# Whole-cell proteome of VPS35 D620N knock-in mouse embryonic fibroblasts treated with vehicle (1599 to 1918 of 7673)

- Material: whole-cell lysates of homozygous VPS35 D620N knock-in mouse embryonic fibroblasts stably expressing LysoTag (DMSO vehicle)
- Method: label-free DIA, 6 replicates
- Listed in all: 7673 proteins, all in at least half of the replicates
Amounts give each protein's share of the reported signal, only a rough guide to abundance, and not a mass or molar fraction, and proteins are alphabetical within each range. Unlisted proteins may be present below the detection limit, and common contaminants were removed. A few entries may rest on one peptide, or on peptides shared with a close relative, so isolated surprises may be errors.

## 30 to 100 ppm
Symbol	Name
Aaas	Aladin
Abcc1	Multidrug resistance-associated protein 1
Acadsb	Short/branched chain specific acyl-CoA dehydrogenase, mitochondrial
Adam9	Disintegrin and metalloproteinase domain-containing protein 9
Agk	Acylglycerol kinase, mitochondrial
Akap1	A-kinase anchor protein 1, mitochondrial
Akap8	A-kinase anchor protein 8
Aldh7a1	Alpha-aminoadipic semialdehyde dehydrogenase
Alg8	Dolichyl pyrophosphate Glc1Man9GlcNAc2 alpha-1,3-glucosyltransferase
Anapc5	Anaphase-promoting complex subunit 5
Angptl2	Angiopoietin-related protein 2
Anln	Anillin
Ano6	Anoctamin-6
Anxa11	Annexin A11
Apoo	MICOS complex subunit Mic26
Arhgap1	Rho GTPase-activating protein 1
Arhgap24	Rho GTPase-activating protein 24
Armc10	Armadillo repeat-containing protein 10
Arsb	Arylsulfatase B
Ash2l	Set1/Ash2 histone methyltransferase complex subunit ASH2
Atp13a1	Endoplasmic reticulum transmembrane helix translocase
Atp6v0d1	V-type proton ATPase subunit d 1
Atp6v1e1	V-type proton ATPase subunit E 1
Atrx	Transcriptional regulator ATRX
Atxn10	Ataxin-10
Bag2	BAG family molecular chaperone regulator 2
Bax	Apoptosis regulator BAX
Bcl7c	B-cell CLL/lymphoma 7 protein family member C
Bicd2	Protein bicaudal D homolog 2
Bpnt2	Golgi-resident adenosine 3',5'-bisphosphate 3'-phosphatase
Brix1	Ribosome biogenesis protein BRX1 homolog
Bud31	Protein BUD31 homolog
Bysl	Bystin
Ccar1	Cell division cycle and apoptosis regulator protein 1
Cdc73	Parafibromin
Cdk11b	Cyclin-dependent kinase 11B
Cdk4	Cyclin-dependent kinase 4
Cdkn2a	Tumor suppressor ARF
Cers2	Ceramide synthase 2
Cers5	Ceramide synthase 5
Cers6	Ceramide synthase 6
Cfdp1	Craniofacial development protein 1
Cggbp1	CGG triplet repeat-binding protein 1
Clcn5	H(+)/Cl(-) exchange transporter 5
Clpx	ATP-dependent clpX-like chaperone, mitochondrial
Cndp2	Cytosolic non-specific dipeptidase
Cnot1	CCR4-NOT transcription complex subunit 1
Cnot7	CCR4-NOT transcription complex subunit 7
Col6a2	Collagen alpha-2(VI) chain
Cops2	COP9 signalosome complex subunit 2
Copz2	Coatomer subunit zeta-2
Cox5a	Cytochrome c oxidase subunit 5A, mitochondrial
Cpne1	Copine-1
Cpne3	Copine-3
Cpsf7	Cleavage and polyadenylation specificity factor subunit 7
Cpt2	Carnitine O-palmitoyltransferase 2, mitochondrial
Csnk1a1	Casein kinase I isoform alpha
Csnk2a1	Casein kinase II subunit alpha
Cul4b	Cullin-4B
Dbnl	Drebrin-like protein
Dclk1	Serine/threonine-protein kinase DCLK1
Ddx47	Probable ATP-dependent RNA helicase DDX47
Dera	Deoxyribose-phosphate aldolase
Dhcr7	7-dehydrocholesterol reductase
Dhrs9	Dehydrogenase/reductase SDR family member 9
Dis3	Exosome complex exonuclease RRP44
Dnajc1	DnaJ homolog subfamily C member 1
Dnajc2	DnaJ homolog subfamily C member 2
Dock5	Dedicator of cytokinesis protein 5
Drg2	Developmentally-regulated GTP-binding protein 2
Dus3l	tRNA-dihydrouridine(47) synthase [NAD(P)(+)]-like
Ebp	3-beta-hydroxysteroid-Delta(8),Delta(7)-isomerase
Edc3	Enhancer of mRNA-decapping protein 3
Eif1ax	Eukaryotic translation initiation factor 1A, X-chromosomal
Elovl5	Very long chain fatty acid elongase 5
Emc4	ER membrane protein complex subunit 4
Emg1	Ribosomal RNA small subunit methyltransferase NEP1
Epb41l1	Band 4.1-like protein 1
Erh	Enhancer of rudimentary homolog
Exosc6	Exosome complex component MTR3
Fam98b	Protein FAM98B
Fhl3	Four and a half LIM domains protein 3
Fis1	Mitochondrial fission 1 protein
Flot1	Flotillin-1
Flot2	Flotillin-2
Foxc2	Forkhead box protein C2
Galk1	Galactokinase
Gatd3	Glutamine amidotransferase-like class 1 domain-containing protein 3, mitochondrial
Ghitm	Growth hormone-inducible transmembrane protein
Gigyf2	GRB10-interacting GYF protein 2
Glb1	Beta-galactosidase
Glo1	Lactoylglutathione lyase
Gna13	Guanine nucleotide-binding protein subunit alpha-13
Golga4	Golgin subfamily A member 4
Gpc1	Glypican-1
Gpr108	Protein GPR108
Grpel1	GrpE protein homolog 1, mitochondrial
Grwd1	Glutamate-rich WD repeat-containing protein 1
Gsr	Glutathione reductase, mitochondrial
Gss	Glutathione synthetase
Gusb	Beta-glucuronidase
H2ac20	Histone H2A type 2-C
Hdgfl2	Hepatoma-derived growth factor-related protein 2
Hdgfl3	Hepatoma-derived growth factor-related protein 3
Hibadh	3-hydroxyisobutyrate dehydrogenase, mitochondrial
Hmgn2	Non-histone chromosomal protein HMG-17
Htt	Huntingtin
Idi1	Isopentenyl-diphosphate Delta-isomerase 1
Igsf8	Immunoglobulin superfamily member 8
Il6st	Interleukin-6 receptor subunit beta
Imp3	U3 small nucleolar ribonucleoprotein protein IMP3
Kif5b	Kinesin-1 heavy chain
Krr1	KRR1 small subunit processome component homolog
Lamb2	Laminin subunit beta-2
Lamtor2	Ragulator complex protein LAMTOR2
Lamtor3	Ragulator complex protein LAMTOR3
Las1l	Ribosomal biogenesis protein LAS1L
Ldlr	Low-density lipoprotein receptor
Loxl1	Lysyl oxidase homolog 1
Lrrc47	Leucine-rich repeat-containing protein 47
Lsg1	Large subunit GTPase 1 homolog
Lsm8	U6 snRNA-associated Sm-like protein LSm8
Man1a2	Mannosyl-oligosaccharide 1,2-alpha-mannosidase IB
Map1s	Microtubule-associated protein 1S
Map2k1	Dual specificity mitogen-activated protein kinase kinase 1
Map6	Microtubule-associated protein 6
Map7d1	MAP7 domain-containing protein 1
Mapk14	Mitogen-activated protein kinase 14
Max	Protein max
Mcts1	Malignant T-cell-amplified sequence 1
Mcu	Calcium uniporter protein, mitochondrial
Mfsd10	Major facilitator superfamily domain-containing protein 10
Mgat2	Alpha-1,6-mannosyl-glycoprotein 2-beta-N-acetylglucosaminyltransferase
Mgst3	Glutathione S-transferase 3, mitochondrial
Mical2	[F-actin]-monooxygenase MICAL2
Micos10	MICOS complex subunit Mic10
Mme	Neprilysin
Mmgt1	ER membrane protein complex subunit 5
Mob1b/Mob1a	MOB kinase activator 1B
Mpc1	Mitochondrial pyruvate carrier 1
Mpc2	Mitochondrial pyruvate carrier 2
Mprip	Myosin phosphatase Rho-interacting protein
Mrc2	C-type mannose receptor 2
Mrpl22	Large ribosomal subunit protein uL22m
Mrpl45	Large ribosomal subunit protein mL45
Mrpl58	Large ribosomal subunit protein mL62
Mrps10	Small ribosomal subunit protein uS10m
Mrps15	Small ribosomal subunit protein uS15m
Mrps22	Small ribosomal subunit protein mS22
Mrps28	Small ribosomal subunit protein bS1m
Mrps5	Small ribosomal subunit protein uS5m
Mta1	Metastasis-associated protein MTA1
Mtnd5	NADH-ubiquinone oxidoreductase chain 5
Myh11	Myosin-11
Myl9	Myosin regulatory light polypeptide 9
Myo7a	Unconventional myosin-VIIa
Nampt	Nicotinamide phosphoribosyltransferase
Ncoa5	Nuclear receptor coactivator 5
Ndufa5	NADH dehydrogenase [ubiquinone] 1 alpha subcomplex subunit 5
Ndufb5	NADH dehydrogenase [ubiquinone] 1 beta subcomplex subunit 5, mitochondrial
Ndufb6	NADH dehydrogenase [ubiquinone] 1 beta subcomplex subunit 6
Nelfcd	Negative elongation factor D
Nid2	Nidogen-2
Nifk	MKI67 FHA domain-interacting nucleolar phosphoprotein
Nipsnap3b	Protein NipSnap homolog 3B
Noc3l	Nucleolar complex protein 3 homolog
Nol6	Nucleolar protein 6
Nosip	Nitric oxide synthase-interacting protein
Npepps	Puromycin-sensitive aminopeptidase
Nrp2	Neuropilin-2
Nup160	Nuclear pore complex protein Nup160
Nup188	Nucleoporin NUP188
Nup50	Nuclear pore complex protein Nup50
Ociad1	OCIA domain-containing protein 1
Opa1	Dynamin-like GTPase OPA1, mitochondrial
Osbp	Oxysterol-binding protein 1
P3h1	Prolyl 3-hydroxylase 1
P3h3	Prolyl 3-hydroxylase 3
Pakap	PALM2-AKAP2 fusion protein
Pawr	PRKC apoptosis WT1 regulator protein
Pcm1	Pericentriolar material 1 protein
Pcnp	PEST proteolytic signal-containing nuclear protein
Pdcd10	Programmed cell death protein 10
Pdcd6	Programmed cell death protein 6
Pds5b	Sister chromatid cohesion protein PDS5 homolog B
Pigs	GPI-anchor transamidase component PIGS
Pin1	Peptidyl-prolyl cis-trans isomerase NIMA-interacting 1
Pip4p2	Type 2 phosphatidylinositol 4,5-bisphosphate 4-phosphatase
Plaa	Phospholipase A-2-activating protein
Plaat3	Phospholipase A and acyltransferase 3
Plcb3	1-phosphatidylinositol 4,5-bisphosphate phosphodiesterase beta-3
Plcd3	1-phosphatidylinositol 4,5-bisphosphate phosphodiesterase delta-3
Plgrkt	Plasminogen receptor (KT)
Plrg1	Pleiotropic regulator 1
Plscr3	Phospholipid scramblase 3
Plxdc2	Plexin domain-containing protein 2
Pnpt1	Polyribonucleotide nucleotidyltransferase 1, mitochondrial
Poglut2	Protein O-glucosyltransferase 2
Poldip2	Polymerase delta-interacting protein 2
Polr1c	DNA-directed RNA polymerases I and III subunit RPAC1
Polr2c	DNA-directed RNA polymerase II subunit RPB3
Polr2l	DNA-directed RNA polymerases I, II, and III subunit RPABC5
Pom121	Nuclear envelope pore membrane protein POM 121
Pon3	Serum paraoxonase/lactonase 3
Postn	Periostin
Ppif	Peptidyl-prolyl cis-trans isomerase F, mitochondrial
Ppp1cc	Serine/threonine-protein phosphatase PP1-gamma catalytic subunit
Ppp2r2a	Serine/threonine-protein phosphatase 2A 55 kDa regulatory subunit B alpha isoform
Prc1	Protein regulator of cytokinesis 1
Prim1	DNA primase small subunit
Prkar1a	cAMP-dependent protein kinase type I-alpha regulatory subunit
Prmt5	Protein arginine N-methyltransferase 5
Prpf31	U4/U6 small nuclear ribonucleoprotein Prp31
Prpf38b	Pre-mRNA-splicing factor 38B
Prune2	Protein prune homolog 2
Psmd5	26S proteasome non-ATPase regulatory subunit 5
Psmd9	26S proteasome non-ATPase regulatory subunit 9
Psme4	Proteasome activator complex subunit 4
Pspc1	Paraspeckle component 1
Ptcd3	Small ribosomal subunit protein mS39
Ptgs1	Prostaglandin G/H synthase 1
Ptms	Parathymosin
Pum1	Pumilio homolog 1
Pura	Transcriptional activator protein Pur-alpha
Purb	Transcriptional regulator protein Pur-beta
Pwp2	Periodic tryptophan protein 2 homolog
Q9D937	Uncharacterized protein C11orf98 homolog
Qki	KH domain-containing RNA-binding protein QKI
Rab23	Ras-related protein Rab-23
Rab34	Ras-related protein Rab-34
Rab35	Ras-related protein Rab-35
Rabgef1	Rab5 GDP/GTP exchange factor
Rae1	mRNA export factor
Ranbp3	Ran-binding protein 3
Rap1a	Ras-related protein Rap-1A
Rasa3	Ras GTPase-activating protein 3
Raver1	Ribonucleoprotein PTB-binding 1
Rbfox2	RNA binding protein fox-1 homolog 2
Rbm10	RNA-binding protein 10
Rbm17	Splicing factor 45
Rbm22	Pre-mRNA-splicing factor RBM22
Rbpj	Recombining binding protein suppressor of hairless
Rfc4	Replication factor C subunit 4
Rhog	Rho-related GTP-binding protein RhoG
Rpl7l1	Large ribosomal subunit protein uL30-like 1
Rprd2	Regulation of nuclear pre-mRNA domain-containing protein 2
Rps19bp1	Active regulator of SIRT1
Rras2	Ras-related protein R-Ras2
Rrp1b	Ribosomal RNA processing protein 1 homolog B
S100a11	Protein S100-A11
Sart1	U4/U6.U5 tri-snRNP-associated protein 1
Scamp2	Secretory carrier-associated membrane protein 2
Scamp4	Secretory carrier-associated membrane protein 4
Scfd1	Sec1 family domain-containing protein 1
Scly	Selenocysteine lyase
Sdcbp	Syntenin-1
Sdhd	Succinate dehydrogenase [ubiquinone] cytochrome b small subunit, mitochondrial
Sec23b	Protein transport protein Sec23B
Sec61g	Protein transport protein Sec61 subunit gamma
Sel1l	Protein sel-1 homolog 1
Sgcd	Delta-sarcoglycan
Shmt1	Serine hydroxymethyltransferase, cytosolic
Skp1	S-phase kinase-associated protein 1
Slc16a1	Monocarboxylate transporter 1
Slc25a10	Mitochondrial dicarboxylate carrier
Slc38a2	Sodium-coupled neutral amino acid symporter 2
Slc39a7	Zinc transporter SLC39A7
Slc44a2	Choline transporter-like protein 2
Slirp	SRA stem-loop-interacting RNA-binding protein, mitochondrial
Smad3	Mothers against decapentaplegic homolog 3
Smarca4	SWI/SNF-related matrix-associated actin-dependent regulator of chromatin subfamily A member 4
Smarcb1	SWI/SNF-related matrix-associated actin-dependent regulator of chromatin subfamily B member 1
Smc4	Structural maintenance of chromosomes protein 4
Sorbs3	Vinexin
Spp1	Osteopontin
Srp9	Signal recognition particle 9 kDa protein
Stk3	Serine/threonine-protein kinase 3
Stt3b	Dolichyl-diphosphooligosaccharide--protein glycosyltransferase subunit STT3B
Stub1	E3 ubiquitin-protein ligase CHIP
Stx4	Syntaxin-4
Sumf1	Formylglycine-generating enzyme
Supt5h	Transcription elongation factor SPT5
Syngr2	Synaptogyrin-2
Tbca	Tubulin-specific chaperone A
Tex10	Testis-expressed protein 10
Thoc1	THO complex subunit 1
Thop1	Thimet oligopeptidase
Timm17b	Mitochondrial import inner membrane translocase subunit Tim17-B
Timm44	Mitochondrial import inner membrane translocase subunit TIM44
Timp1	Metalloproteinase inhibitor 1
Tmem123	Porimin
Tnc	Tenascin
Tnpo3	Transportin-3
Tsfm	Elongation factor Ts, mitochondrial
Tspan3	Tetraspanin-3
Tspo	Translocator protein
Tut1	Speckle targeted PIP5K1A-regulated poly(A) polymerase
Ubap2l	Ubiquitin-associated protein 2-like
Ube2k	Ubiquitin-conjugating enzyme E2 K
Ubr5	E3 ubiquitin-protein ligase UBR5
Ubxn4	UBX domain-containing protein 4
Ufl1	E3 UFM1-protein ligase 1
Usp6nl	USP6 N-terminal-like protein
Usp7	Ubiquitin carboxyl-terminal hydrolase 7
Usp9x	Ubiquitin carboxyl-terminal hydrolase 9X
Utp14a	U3 small nucleolar RNA-associated protein 14 homolog A
Utp20	Small subunit processome component 20 homolog
Utp3	Something about silencing protein 10
Utp4	U3 small nucleolar RNA-associated protein 4 homolog
Vasp	Vasodilator-stimulated phosphoprotein
Vps26b	Vacuolar protein sorting-associated protein 26B
Vps4b	Vacuolar protein sorting-associated protein 4B
Vti1b	Vesicle transport through interaction with t-SNAREs homolog 1B
Wdr46	WD repeat-containing protein 46
Xrcc5	X-ray repair cross-complementing protein 5
Xrn1	5'-3' exoribonuclease 1
Yars2	Tyrosine--tRNA ligase, mitochondrial
Zc3h15	Zinc finger CCCH domain-containing protein 15
Znf148	Zinc finger protein 148
Znf207	BUB3-interacting and GLEBS motif-containing protein ZNF207